**Homo sapiens CBR1 Carbonyl reductase [NADPH] 1 (entries 1 to 261 of 1305)**

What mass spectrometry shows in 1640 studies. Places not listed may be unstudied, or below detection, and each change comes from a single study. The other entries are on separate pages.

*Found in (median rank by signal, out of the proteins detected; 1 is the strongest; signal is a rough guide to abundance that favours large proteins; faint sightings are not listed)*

- jejunal enterocytes [rank 9 of 6200 (1 study)]
- jejunal mucosa [rank 12 of 6400 (1 study)]
- small intestine epithelium [rank 8 of 890 (1 study)]
- lens [rank 21 of 880 (2 studies, 20 to 22)]
- duodenum [rank 28 of 1300 (2 studies, 26 to 29)]
- anterior lens capsule [rank 68 of 5500 (1 study)]
- skin organoid epidermis [rank 84 of 7100 (1 study)]
- brainstem [rank 73 of 4000 (1 study)]
- TT cells [rank 100 of 8100 (1 study)]
- kidney tubules [rank 86 of 5000 (1 study)]
- white matter [rank 60 of 2000 (6 studies, 38 to 110)]
- glioblastoma tumor [rank 77 of 3100 (1 study)]
- ileum [rank 84 of 3500 (1 study)]
- SW1463 cells [rank 140 of 8600 (1 study)]
- intestinal organoid monolayers (Homo sapiens with microbial community) [rank 120 of 6300 (1 study)]
- medulla oblongata [rank 83 of 2900 (1 study)]
- primary hepatocytes [rank 110 of 4900 (3 studies, 85 to 160)]
- jejunal enteroids [rank 130 of 6700 (1 study)]
- hepatocytes [rank 98 of 3500 (7 studies, 35 to 220)]
- Caki-2 cells [rank 76 of 2100 (2 studies, 51 to 100)]
- frontal cortex [rank 100 of 3500 (6 studies, 31 to 550)]
- brain [rank 120 of 3800 (7 studies, 90 to 380)]
- hippocampus [rank 120 of 4100 (4 studies, 87 to 160)]
- liver [rank 130 of 4700 (21 studies, middle half 91 to 160)]
- pancreatic ductal adenocarcinoma xenograft (Homo sapiens with Mus musculus) [rank 110 of 2800 (1 study)]
- olfactory bulb [rank 120 of 3000 (2 studies, 86 to 140)]
- SK-OV-3 cells [rank 120 of 3400 (6 studies, 60 to 150)]
- motor cortex [rank 120 of 3000 (1 study)]
- amygdala [rank 90 of 1700 (1 study)]
- NUGC cells [rank 100 of 2200 (1 study)]
- dentate gyrus [rank 150 of 4900 (1 study)]
- prostate cancer organoids [rank 190 of 7100 (1 study)]
- brain parenchyma [rank 54 of 570 (1 study)]
- urinary bladder [rank 130 of 3100 (2 studies, 66 to 190)]
- MD55A3 cells [rank 210 of 7700 (1 study)]
- kidney cortex [rank 130 of 3100 (3 studies, 110 to 220)]
- substantia nigra [rank 140 of 3200 (4 studies, 65 to 210)]
- A549-hACE2 cells [rank 200 of 6700 (1 study)]
- ileal surface epithelium [rank 79 of 1100 (1 study)]
- DU145 cells [rank 190 of 6200 (2 studies, 170 to 210)]
- kidney [rank 130 of 2700 (10 studies, middle half 95 to 180)]
- parietal cortex [rank 150 of 3700 (1 study)]
- air-liquid interface bronchial epithelial cultures (Homo sapiens with Rhinovirus C) [rank 110 of 1900 (1 study)]
- A549-hACE2 cells (Homo sapiens with Severe acute respiratory syndrome coronavirus 2) [rank 210 of 6700 (1 study)]
- premotor cortex [rank 160 of 3700 (1 study)]
- occipital cortex [rank 160 of 3800 (1 study)]
- epidermis [rank 120 of 2100 (4 studies, 42 to 670)]
- terminal ileum [rank 100 of 1500 (1 study)]
- cerebellum [rank 160 of 3700 (5 studies, 150 to 500)]
- enteroids [rank 210 of 6300 (1 study)]
- gingiva [rank 100 of 1400 (1 study)]
- colon goblet cells [rank 220 of 6800 (1 study)]
- patient-derived glioblastoma cells [rank 170 of 4100 (1 study)]
- skin tumor [rank 160 of 3500 (2 studies, 99 to 220)]
- upper respiratory tract swabs (Homo sapiens with Severe acute respiratory syndrome coronavirus 2) [rank 95 of 1200 (1 study)]
- temporal lobe [rank 170 of 3800 (1 study)]
- brain capillary [rank 55 of 390 (1 study)]
- entorhinal cortex [rank 190 of 4800 (1 study)]
- CaOV3 cells [rank 200 of 5000 (1 study)]
- fibroblasts (Homo sapiens with human cytomegalovirus) [rank 230 of 6600 (1 study)]
- small airway [rank 140 of 2600 (1 study)]
- H4 cells [rank 200 of 5100 (1 study)]
- nasal epithelium ALI culture [rank 190 of 4300 (1 study)]
- thyroid gland [rank 180 of 4000 (3 studies, 170 to 250)]
- CA1 region of hippocampus [rank 210 of 5300 (1 study)]
- HGEK-16 gingival keratinocytes (Homo sapiens with Aggregatibacter actinomycetemcomitans) [rank 170 of 3300 (1 study)]
- cerebral arteries [rank 60 of 430 (1 study)]
- SKOV3-IP1 cells [rank 230 of 6300 (1 study)]
- cerebral cortex [rank 200 of 4600 (6 studies, 54 to 610)]
- HGEK-16 gingival keratinocytes (Homo sapiens with Aggregatibacter aphrophilus with Aggregatibacter actinomycetemcomitans) [rank 170 of 3300 (1 study)]
- endometrium [rank 190 of 4000 (1 study)]
- glioblastoma [rank 180 of 3400 (8 studies, middle half 140 to 390)]
- high-grade glioma [rank 180 of 3500 (2 studies, 170 to 180)]
- SW1990 cells [rank 250 of 7000 (1 study)]
- dental pulp stem cells [rank 200 of 4400 (1 study)]
- hepatocyte spheroids [rank 170 of 3200 (3 studies, 110 to 220)]
- sensorimotor cortex [rank 180 of 3200 (1 study)]
- limbal epithelial stem cells [rank 200 of 4100 (1 study)]
- HPAF-II cells [rank 160 of 2700 (3 studies, 45 to 470)]
- kidney tubulointerstitium [rank 260 of 6800 (1 study)]
- organotypic epidermis [rank 260 of 6700 (1 study)]
- SaOS-2 cells [rank 240 of 5400 (2 studies, 180 to 290)]
- oral squamous cell carcinoma tissue [rank 130 of 1700 (1 study)]
- middle temporal gyrus [rank 180 of 3200 (1 study)]
- HGEK-16 gingival keratinocytes [rank 180 of 3100 (1 study)]
- oral squamous cell carcinoma [rank 220 of 4600 (1 study)]
- perirhinal cortex [rank 230 of 4900 (1 study)]
- jejunum [rank 42 of 160 (1 study)]
- iris [rank 170 of 2800 (1 study)]
- HGEK-16 gingival keratinocytes (Homo sapiens with Aggregatibacter aphrophilus) [rank 190 of 3300 (1 study)]
- SNU-387 cells [rank 260 of 6300 (2 studies, 200 to 330)]
- melanoma [rank 280 of 7300 (3 studies, 80 to 300)]
- nasal epithelium ALI culture (Homo sapiens with Severe acute respiratory syndrome coronavirus 2) [rank 220 of 4300 (1 study)]
- U-87 MG cells [rank 290 of 7400 (3 studies, 190 to 750)]
- trigeminal ganglion [rank 160 of 2300 (1 study)]
- 1321N1 cells [rank 350 of 11000 (1 study)]
- intestine [rank 170 of 2400 (2 studies, 140 to 200)]
- SW48 cells [rank 200 of 3400 (1 study)]
- BJ-5ta cells [rank 280 of 6400 (1 study)]
- UPMM2 cells [rank 200 of 3000 (1 study)]
- QBI-293 cells [rank 300 of 7000 (1 study)]
- dermal interstitial fluid [rank 130 of 1300 (1 study)]
- bile [rank 160 of 2000 (2 studies, 150 to 170)]
- A-498 cells [rank 270 of 5300 (2 studies, 170 to 360)]
- PSN1 cells [rank 340 of 8900 (1 study)]
- HCCLM3 cells [rank 280 of 5800 (1 study)]
- H4 neuroglioma cells [rank 220 of 3500 (1 study)]
- MM6 cells [rank 280 of 5900 (1 study)]
- mobilized peripheral blood CD34+ cells [rank 340 of 8300 (1 study)]
- NCI-H2030 cells [rank 280 of 5600 (2 studies, 240 to 330)]
- OMM2.5 cells [rank 220 of 3400 (1 study)]
- differentiated neurons [rank 220 of 3200 (1 study)]
- thoracic aorta [rank 320 of 6800 (1 study)]
- pluripotent stem cells [rank 290 of 5600 (1 study)]
- A549 cells (Homo sapiens with Influenza B virus) [rank 280 of 5300 (1 study)]
- AsPC-1 cells [rank 240 of 4000 (3 studies, 210 to 260)]
- LX-2 cells [rank 330 of 7300 (2 studies, 240 to 420)]
- A549 cells (Homo sapiens with Severe acute respiratory syndrome coronavirus 2) [rank 250 of 4100 (4 studies, 180 to 450)]
- cancer-associated fibroblasts [rank 320 of 6700 (2 studies, 140 to 500)]
- patient-derived tumoroids [rank 320 of 6600 (1 study)]
- temporal cortex [rank 270 of 4800 (2 studies, 240 to 310)]
- HBEC3-KT cells [rank 270 of 4600 (1 study)]
- epidermis of skin equivalent [rank 240 of 3700 (1 study)]
- A549 cells [rank 310 of 6200 (33 studies, middle half 230 to 430)]
- Purkinje cells [rank 230 of 3400 (1 study)]
- HEK293 Flp-In cells [rank 370 of 8400 (1 study)]
- lung microvascular endothelial cells [rank 270 of 4600 (1 study)]
- Mono-Mac-6 cells [rank 310 of 6000 (1 study)]
- liver metastasis [rank 340 of 7000 (1 study)]
- ocular surface [rank 160 of 1600 (1 study)]
- BT40 cells [rank 280 of 4600 (1 study)]
- macrophages [rank 250 of 3600 (2 studies, 240 to 260)]
- RERF-LC-KJ cells [rank 240 of 3300 (1 study)]
- A549-ACE2 cells (Homo sapiens with Severe acute respiratory syndrome-related coronavirus) [rank 320 of 5700 (1 study)]
- Tig120 fibroblasts [rank 250 of 3500 (1 study)]
- N/TERT keratinocytes [rank 290 of 4700 (1 study)]
- pancreatic β-like cell spheroids [rank 200 of 2400 (1 study)]
- colon submucosa/wall [rank 230 of 3000 (1 study)]
- skin dermal-epidermal junction [rank 130 of 920 (1 study)]
- kidney stone [rank 86 of 400 (1 study)]
- tubulointerstitium [rank 150 of 1300 (1 study)]
- dorsolateral prefrontal cortex [rank 230 of 2800 (1 study)]
- naive T cells [rank 320 of 5400 (1 study)]
- ChiPS4 cells [rank 270 of 3900 (1 study)]
- iPSC-derived cardiomyocyte differentiation culture [rank 280 of 4400 (1 study)]
- MFM223 and MDA-MB-231 cells [rank 360 of 6900 (1 study)]
- ABC-1 cells [rank 250 of 3300 (1 study)]
- skin [rank 190 of 2000 (15 studies, middle half 170 to 260)]
- A549 cells (Homo sapiens with Influenza A virus) [rank 370 of 7100 (4 studies, 160 to 920)]
- U251 cells [rank 320 of 5400 (3 studies, 260 to 590)]
- anus [rank 220 of 2600 (1 study)]
- NCH82 cells [rank 220 of 2600 (1 study)]
- HFFF-TERT fibroblasts (Homo sapiens with human cytomegalovirus) [rank 330 of 5800 (1 study)]
- brown adipocytes [rank 240 of 3100 (1 study)]
- adrenal gland [rank 350 of 6300 (3 studies, 200 to 440)]
- honeycomb cyst airway [rank 260 of 3500 (1 study)]
- osteoblasts [rank 370 of 7100 (1 study)]
- liver perfusate [rank 58 of 170 (1 study)]
- MDA-MB-415 cells [rank 280 of 4000 (1 study)]
- infrarenal aorta [rank 220 of 2300 (1 study)]
- intestinal epithelial cell monolayers [rank 330 of 5500 (1 study)]
- cartilage chondrocytes [rank 250 of 3100 (1 study)]
- hTERT RPE-1 cells [rank 380 of 7100 (3 studies, 370 to 480)]
- aortic valve [rank 280 of 3800 (1 study)]
- Huh1 cells [rank 350 of 5900 (2 studies, 150 to 540)]
- NCI-H292 cells [rank 200 of 2000 (1 study)]
- WM239A cells [rank 390 of 7200 (1 study)]
- trophoblast stem cells [rank 330 of 5200 (2 studies, 280 to 380)]
- pancreatic cancer cell lines [rank 270 of 3500 (1 study)]
- gingival crevicular fluid (Homo sapiens with microbial community) [rank 230 of 2500 (1 study)]
- tear fluid [rank 210 of 2100 (8 studies, middle half 190 to 220)]
- melanoma tumor [rank 240 of 2700 (1 study)]
- keratinocytes [rank 300 of 4100 (6 studies, 210 to 970)]
- liver spheroids [rank 280 of 3700 (2 studies, 190 to 380)]
- SUIT-2.028 cells [rank 190 of 1700 (1 study)]
- kidney tubular epithelial cells [rank 450 of 9200 (1 study)]
- SNU-475 cells [rank 150 of 1000 (1 study)]
- AC16 cells (Homo sapiens with Severe acute respiratory syndrome coronavirus 2) [rank 310 of 4400 (1 study)]
- Ishikawa cells [rank 340 of 5400 (2 studies, 280 to 410)]
- UPMM3 cells [rank 270 of 3200 (1 study)]
- head and neck squamous cell carcinoma tumor [rank 450 of 9200 (1 study)]
- ovarian carcinoma [rank 310 of 4400 (1 study)]
- KGN cells [rank 300 of 4100 (3 studies, 230 to 420)]
- olfactory neuroepithelial cells [rank 260 of 2900 (1 study)]
- lung airway cells [rank 180 of 1500 (1 study)]
- tear fluid and conjunctival cells [rank 160 of 1100 (1 study)]
- OECM-1 cells [rank 390 of 6700 (1 study)]
- lung adenocarcinoma cells [rank 360 of 5600 (3 studies, 210 to 410)]
- OV81.2 cells [rank 410 of 7200 (1 study)]
- prostate [rank 240 of 2500 (5 studies, 170 to 320)]
- HCC1937 cells [rank 310 of 4100 (1 study)]
- GAMG cells [rank 410 of 7000 (2 studies, 350 to 470)]
- dermal fibroblasts [rank 360 of 5300 (10 studies, middle half 290 to 460)]
- meibomian gland carcinoma cells [rank 300 of 3800 (1 study)]
- peripheral nerve [rank 100 of 450 (1 study)]
- pancreatic tumor [rank 350 of 5100 (4 studies, 300 to 580)]
- HepaRG cells [rank 230 of 2200 (3 studies, 180 to 260)]
- articular chondrocytes [rank 310 of 4000 (2 studies, 170 to 460)]
- coronary artery smooth muscle cells [rank 300 of 3600 (2 studies, 280 to 320)]
- synovial fibroblasts [rank 230 of 2200 (3 studies, 99 to 1300)]
- CD34+ hematopoietic stem/progenitor cells [rank 420 of 7000 (1 study)]
- HEK293A cells [rank 330 of 4400 (1 study)]
- memory T cells [rank 370 of 5500 (1 study)]
- RKO cells [rank 360 of 5200 (9 studies, middle half 340 to 540)]
- femoral artery [rank 300 of 3600 (1 study)]
- leukemic stem/progenitor cells [rank 450 of 7800 (1 study)]
- dermis [rank 240 of 2300 (3 studies, 110 to 380)]
- Panc 10.05 cells [rank 370 of 5500 (1 study)]
- adrenal medulla [rank 250 of 2400 (1 study)]
- cardiac fibroblasts [rank 290 of 3200 (2 studies, 180 to 390)]
- MDA-MB-468 cells [rank 380 of 5600 (5 studies, 290 to 1200)]
- colon [rank 340 of 4300 (9 studies, middle half 320 to 420)]
- cultured cancer cells [rank 470 of 8300 (1 study)]
- vestibular schwannoma [rank 120 of 530 (1 study)]
- tumor interstitial fluid [rank 190 of 1400 (2 studies, 180 to 210)]
- PC-3 cells [rank 400 of 5800 (10 studies, middle half 250 to 450)]
- SK-MEL-2 cells [rank 420 of 6600 (1 study)]
- esophageal epithelium [rank 260 of 2500 (1 study)]
- A549 cells (Homo sapiens with Simian adenovirus Y25 with Severe acute respiratory syndrome coronavirus 2) [rank 420 of 6400 (1 study)]
- BEAS-2B cells [rank 260 of 2500 (3 studies, 260 to 430)]
- endometrial stromal cells [rank 190 of 1300 (1 study)]
- tumor pericytes [rank 400 of 5600 (1 study)]
- MRC-5 cells (Homo sapiens with Simian adenovirus Y25 with Severe acute respiratory syndrome coronavirus 2) [rank 410 of 5900 (1 study)]
- tonsil [rank 320 of 3600 (2 studies, 280 to 370)]
- UMRC-2 cells [rank 260 of 2400 (1 study)]
- RT-112 cells [rank 270 of 2600 (2 studies, 120 to 430)]
- A549-ACE2 cells (Homo sapiens with Severe acute respiratory syndrome coronavirus 2) [rank 410 of 5700 (3 studies, 290 to 450)]
- bone marrow mesenchymal stem cells [rank 340 of 4000 (3 studies, 160 to 580)]
- meninges [rank 290 of 2800 (2 studies, 240 to 340)]
- rectal cancer [rank 340 of 4000 (1 study)]
- HFFF-TERT fibroblasts [rank 450 of 6900 (2 studies, 420 to 490)]
- seminal vesicle [rank 230 of 1800 (1 study)]
- ovarian tumor [rank 470 of 7300 (3 studies, 370 to 490)]
- MIA PaCa-2 cells [rank 390 of 5100 (13 studies, middle half 260 to 560)]
- transplanted colon organoids [rank 380 of 4700 (1 study)]
- glomerulus [rank 240 of 1800 (5 studies, 120 to 280)]
- BT-549 cells [rank 420 of 5900 (4 studies, 290 to 720)]
- A549-ACE2 cells [rank 420 of 5700 (3 studies, 300 to 580)]
- prefrontal cortex [rank 220 of 1600 (3 studies, 78 to 320)]
- lymph node [rank 250 of 2000 (1 study)]
- intervertebral disc [rank 210 of 1400 (1 study)]
- LS180 cells [rank 590 of 11000 (1 study)]
- cartilage [rank 140 of 620 (1 study)]
- mesenchymal stem cells [rank 450 of 6300 (3 studies, 310 to 480)]
- valve interstitial cells [rank 500 of 7600 (1 study)]
- trophectoderm stem cells [rank 310 of 3000 (1 study)]
- liver sinusoidal endothelial cells [rank 470 of 6800 (1 study)]
- hippocampal graft (Homo sapiens with Mus musculus) [rank 500 of 7600 (1 study)]
- mitral valve [rank 250 of 1900 (2 studies, 200 to 300)]
- HPNE cells [rank 290 of 2600 (2 studies, 180 to 410)]
- skin fibroblasts [rank 360 of 3900 (10 studies, middle half 280 to 500)]
- HFFF-TERT fibroblasts (Homo sapiens with Vaccinia virus) [rank 480 of 6900 (2 studies, 470 to 490)]
- pancreatic islets [rank 390 of 4700 (3 studies, 340 to 600)]
- SW480 cells [rank 470 of 6700 (8 studies, middle half 440 to 750)]
- Ewing sarcoma xenograft tumors (Homo sapiens with Mus musculus) [rank 430 of 5600 (1 study)]
- HPDE cells [rank 290 of 2500 (1 study)]
- SUM159PT cells [rank 430 of 5600 (6 studies, 300 to 650)]
- Flp-In 293 cells [rank 510 of 7700 (1 study)]
- paraganglioma [rank 350 of 3500 (1 study)]
- colon mucosa [rank 360 of 3700 (4 studies, 250 to 420)]
- AMO-1 cells [rank 380 of 3900 (2 studies, 270 to 480)]